# Trypanosoma cruzi threonine--tRNA ligase (C4B63_3g1104)

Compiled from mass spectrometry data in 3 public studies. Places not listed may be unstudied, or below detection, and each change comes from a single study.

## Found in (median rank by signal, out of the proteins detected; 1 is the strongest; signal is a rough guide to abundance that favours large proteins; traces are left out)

• cultured cells (Trypanosoma cruzi with Rattus norvegicus)	rank 37 of 3100 (1 study)
• cultured cells	rank 66 of 3200 (1 study)
• trypomastigotes	rank 370 of 2300 (1 study)

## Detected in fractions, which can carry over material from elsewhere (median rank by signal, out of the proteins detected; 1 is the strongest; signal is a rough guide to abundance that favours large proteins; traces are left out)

• cultured cells, soluble fraction	rank 13 of 2000 (1 study)

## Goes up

• amastigotes vs epimastigotes, in Trypanosoma cruzi Sylvio X10 amastigotes purified from infected H9-C2 cardiomyocyte cultures vs Trypanosoma cruzi Sylvio X10 epimastigotes from axenic culture: 1.4× (n=4)